# C1QC Complement C1q C chain in Canis lupus [A0A3B0ITT8]

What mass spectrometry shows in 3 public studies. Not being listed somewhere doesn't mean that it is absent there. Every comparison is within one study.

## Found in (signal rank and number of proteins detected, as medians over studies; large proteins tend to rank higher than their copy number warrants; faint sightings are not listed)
cerebrospinal fluid [rank 44 of 1000 (1 study)]
blood plasma [rank 100 of 220 (1 study)]

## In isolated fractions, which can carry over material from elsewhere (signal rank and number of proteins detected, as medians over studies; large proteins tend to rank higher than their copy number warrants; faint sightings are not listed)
cerebrospinal fluid, SEC fraction 4 [rank 21 of 1100 (1 study)]
cerebrospinal fluid, SEC fraction 5 [rank 33 of 1200 (1 study)]
cerebrospinal fluid, extracellular vesicles [rank 62 of 1300 (1 study)]
cerebrospinal fluid, depleted of abundant proteins [rank 68 of 1100 (1 study)]
blood serum, depleted of abundant proteins [rank 42 of 370 (1 study)]

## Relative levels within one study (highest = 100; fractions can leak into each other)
fractions of cerebrospinal fluid: SEC fraction 4 100, SEC fraction 5 55, whole 45, depleted of abundant proteins 34, down to extracellular vesicles 20

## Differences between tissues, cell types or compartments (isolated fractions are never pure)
pooled cerebrospinal fluid from dogs | SEC fraction 3 vs SEC fraction 4 | 6.7-fold lower (n=3)
pooled cerebrospinal fluid from dogs | SEC fraction 3 vs SEC fraction 5 | 2.9-fold lower (n=3)